glh-4 (ATP-dependent RNA helicase glh-4) in Caenorhabditis elegans

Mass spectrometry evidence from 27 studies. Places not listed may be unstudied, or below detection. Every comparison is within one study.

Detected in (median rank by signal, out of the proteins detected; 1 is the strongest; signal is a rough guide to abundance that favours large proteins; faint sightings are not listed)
• L4 larva | no. 510 of 6000 (1 study)
• gonad | no. 350 of 2500 (1 study)
• whole animal | no. 830 of 4700 (4 studies, 500 to 1100)
• germline | no. 360 of 720 (1 study)
• young adult | no. 1000 of 5200 (2 studies, 570 to 1500)
• whole organism | no. 1100 of 4100 (6 studies, 760 to 2100)
• adult worm | no. 920 of 1900 (1 study)
• gravid adult | no. 1200 of 3400 (1 study)
• whole body | no. 1600 of 5100 (7 studies, 520 to 2800)
• whole worm | no. 870 of 1400 (1 study)
• intestine | no. 1300 of 2200 (1 study)
• dauer larva | no. 2100 of 3100 (1 study)

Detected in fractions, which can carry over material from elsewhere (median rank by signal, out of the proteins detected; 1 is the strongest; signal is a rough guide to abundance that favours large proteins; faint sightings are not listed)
• L4 larva, mitochondria | no. 350 of 5900 (1 study)

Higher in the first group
• adult day 10 vs adult day 1, in single whole adult Caenorhabditis elegans worms: 5.3x (n=10)
• adult day 10 vs adult day 5, in single whole adult Caenorhabditis elegans worms: 3.9x (n=10)
• added Sip1 vs no added chaperone, in insoluble fraction of lysate from non-synchronized hsp-17 deletion Caenorhabditis elegans heated at 37 °C: 3.7x (n=4)

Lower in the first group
• day 6 vs day 0, wild type, in insoluble protein aggregates from Caenorhabditis elegans: 1.7x (n=3)

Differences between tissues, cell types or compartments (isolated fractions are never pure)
• gonad vs intestine, single-worm tissue, in Caenorhabditis elegans: 10x higher (n=6)
• gonad vs intestine, tissue pooled from five worms, in Caenorhabditis elegans: 10x higher (n=4)
• gonad vs intestine, in Caenorhabditis elegans: 64x higher (n=3)